**Glycine max MORF/ORRM1/DAG-like MORF domain-containing protein (LOC100795099)**

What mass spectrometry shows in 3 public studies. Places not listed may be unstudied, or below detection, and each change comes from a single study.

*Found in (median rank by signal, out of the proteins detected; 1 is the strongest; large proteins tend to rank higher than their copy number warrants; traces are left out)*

  leaf [rank 1100 of 1900 (1 study)]
  radicle [rank 1700 of 3100 (1 study)]
  root [rank 3000 of 5500 (1 study)]